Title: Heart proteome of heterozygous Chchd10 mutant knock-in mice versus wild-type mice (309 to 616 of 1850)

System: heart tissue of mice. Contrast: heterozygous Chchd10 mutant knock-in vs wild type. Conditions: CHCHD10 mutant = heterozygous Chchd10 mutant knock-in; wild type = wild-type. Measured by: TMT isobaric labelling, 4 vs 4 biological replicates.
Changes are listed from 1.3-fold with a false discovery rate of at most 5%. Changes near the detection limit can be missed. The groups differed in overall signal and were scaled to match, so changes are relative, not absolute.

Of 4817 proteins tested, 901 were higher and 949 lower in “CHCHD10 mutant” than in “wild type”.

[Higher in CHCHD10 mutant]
Gene	Factor
Msn	1.9x
Dlg2	1.9x
Nln	1.9x
Dstn	1.9x
Cbr2	1.9x
St13	1.9x
Gorasp2	1.9x
Aldh1a1	1.9x
Prdx1	1.9x
Fgl2	1.9x
Slmap	1.9x
Lrp1	1.9x
Coro1a	1.9x
Tbx20	1.9x
Skp1	1.9x
Hspb3	1.9x
Cd14	1.9x
Ogn	1.9x
Sync	1.9x
Arhgap1	1.9x
Ganab	1.9x
Eif3g	1.9x
Mfge8	1.9x
Bop1	1.9x
Ccn1	1.9x
Gmfb	1.9x
Gmpr2	1.9x
Hspb2	1.8x
Gls	1.8x
Acox3	1.8x
Ccn2	1.8x
Rwdd1	1.8x
Skic8	1.8x
Creld2	1.8x
Hprt1	1.8x
Asah1	1.8x
Cth	1.8x
Mrc2	1.8x
Erp44	1.8x
Ptma	1.8x
Yars1	1.8x
Prdx4	1.8x
Chmp3	1.8x
Nubp2	1.8x
Q9D7E4	1.8x
Aars1	1.8x
Nt5e	1.8x
Cd163	1.8x
Folr2	1.8x
Emilin2	1.8x
F13a1	1.8x
Hypk	1.8x
H3c1/H3c2	1.8x
Pgm5	1.8x
Slc7a1/Slc7a2	1.8x
Arpc5	1.8x
Cfl2	1.8x
Uap1l1	1.8x
Acot7	1.8x
Pafah1b3	1.8x
Cfl1	1.8x
Vps53	1.8x
Cltb	1.8x
Sdhaf2	1.8x
Tmed2	1.8x
Actn4	1.8x
Abracl	1.8x
Pa2g4	1.8x
Dynlt1	1.8x
Fmo2	1.8x
Coro1b	1.8x
Npm1	1.8x
Ncl	1.8x
Papln	1.7x
Nudt16	1.7x
Myof	1.7x
Cacybp	1.7x
Iars1	1.7x
Fam136a	1.7x
Pycr1	1.7x
Fkbp2	1.7x
Rptor	1.7x
Shmt2	1.7x
Tpd52	1.7x
Nfu1	1.7x
Col18a1	1.7x
Tars1	1.7x
Ptges3	1.7x
Gpx4	1.7x
Rps7	1.7x
Txnl1	1.7x
Nob1	1.7x
Atp6v1g1	1.7x
Enah	1.7x
Ddah2	1.7x
Eipr1	1.7x
Hexb	1.7x
Ppcs	1.7x
Pacsin2	1.7x
Chchd10	1.7x
P4ha1	1.7x
Gsta4	1.7x
Fbln1	1.7x
Slmap	1.7x
Por	1.7x
Anxa1	1.7x
Rprd1a	1.7x
Picalm	1.7x
Dnajc2	1.7x
Eif3i	1.7x
Eef1b	1.7x
Rbm3	1.7x
Dctn5	1.7x
Dr1	1.7x
Ahnak2	1.7x
Mob1a/Mob1b	1.7x
Eogt	1.7x
Tbcb	1.7x
Nagk	1.7x
Pdlim3	1.7x
Nadk2	1.7x
Pycr3	1.7x
Lyrm2	1.7x
Cygb	1.7x
Dab2	1.7x
Fcgr2/Fcgr3	1.7x
Msto1	1.7x
Bax	1.7x
Gss	1.7x
Flnc	1.7x
Ttc1	1.7x
Pgd	1.7x
Mrc1	1.7x
Abca9	1.7x
Mesd	1.7x
Cyb5r3	1.7x
Txndc5	1.7x
Dpt	1.7x
Comt	1.7x
Psat1	1.7x
Cryab	1.7x
Fcgr1	1.7x
Bloc1s3	1.7x
Lgmn	1.7x
Arf4	1.7x
Oat	1.7x
G6pdx	1.7x
Vtn	1.7x
Rpl37a	1.7x
Trmt112	1.7x
Pdia3	1.7x
Commd9	1.7x
Uchl1	1.7x
Map1lc3a	1.7x

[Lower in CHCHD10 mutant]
Symbol	Factor
Coq5	2.2x
Sdr39u1	2.2x
Gvin1	2.2x
Ces1d	2.2x
Samm50	2.2x
Map2k6	2.2x
Ndufa12	2.2x
Ivd	2.2x
Ndufs2	2.2x
Timm21	2.2x
Phb2	2.2x
Casq2	2.2x
Myh2	2.2x
Atp5f1c	2.1x
Gcat	2.1x
Cfap57	2.1x
Uqcrb	2.1x
Stau1	2.1x
Dhx29	2.1x
Mtatp8	2.1x
Cmya5	2.1x
Cacna2d1	2.1x
Speg	2.1x
Oma1	2.1x
Dhodh	2.1x
Sdha	2.1x
Ccdc127	2.1x
Ndufa5	2.1x
Jmy	2.1x
Myo15a	2.1x
Atp5f1b	2.1x
2310061I04Rik	2.1x
Ech1	2.1x
Eci2	2.1x
Apoo	2.1x
Decr1	2.1x
Saa4	2.1x
Ndufs1	2.1x
Ucp3	2.1x
Sdhc	2.1x
Nmnat3	2.1x
Epha4	2.1x
Dut	2.1x
Fah	2.1x
Cmc2	2.1x
Fsd2	2.1x
Ndufv1	2.1x
Fhod3	2.1x
Pccb	2.1x
Tuba3a	2x
Apool	2x
Popdc1	2x
Atp5f1d	2x
Acat1	2x
Immt	2x
Abhd18	2x
Atp5pf	2x
Ndufs5	2x
Crat	2x
Trak1	2x
Chchd7	2x
Tomm40l	2x
Dusp23	2x
Dmac1	2x
Bdh1	2x
Ppp2r3a	2x
Tlr7	2x
Tmem177	2x
Limch1	2x
Plin4	2x
Ndufs6	2x
Uqcrh	2x
Atp5pd	2x
Tuba8	2x
Ndufab1	2x
Uqcrc1	2x
Fn3k	2x
Cox5b	2x
Acsl6	2x
Clptm1	2x
L2hgdh	2x
Bnip3	2x
Pcca	2x
Mark3	2x
Ablim1	1.9x
Ppp1r3a	1.9x
Pxmp2	1.9x
Plin2	1.9x
Slc27a1	1.9x
Mterf2	1.9x
Egln1	1.9x
Fhl2	1.9x
Hsd17b10	1.9x
Oxld1	1.9x
Surf4	1.9x
Slc30a9	1.9x
Ark2n	1.9x
Smim20	1.9x
Maob	1.9x
Dmd	1.9x
Ndufa7	1.9x
Efnb3	1.9x
Adcy6	1.9x
Atl2	1.9x
Madd	1.9x
Pet100	1.9x
Mmaa	1.9x
Usp2	1.9x
Art3	1.9x
Hccs	1.9x
Plin3	1.9x
Cox15	1.9x
Arhgap31	1.9x
Sucla2	1.9x
Skt	1.9x
Mcee	1.9x
Serac1	1.9x
Oxnad1	1.9x
Dlat	1.9x
Gpsm1	1.9x
Higd1a	1.9x
Abcc9	1.9x
Cisd3	1.9x
Cnst	1.8x
Abcb7	1.8x
Ndufaf3	1.8x
Tcap	1.8x
Rmnd1	1.8x
Oxa1l	1.8x
Eci1	1.8x
Lactb	1.8x
Dhrs4	1.8x
Ndufaf6	1.8x
Popdc2	1.8x
Hint3	1.8x
Dnajc11	1.8x
Acad12	1.8x
Fundc2	1.8x
Tomm40	1.8x
Tmem70	1.8x
Mrps17	1.8x
Cs	1.8x
Gpam	1.8x
Mfn1	1.8x
Cox20	1.8x
Rab12	1.8x
Aifm1	1.8x
Afg1l	1.8x
Pnkd	1.8x
Bcs1l	1.8x
Ldb3	1.8x
Ndufs4	1.8x
Ndufs3	1.8x
Kyat3	1.8x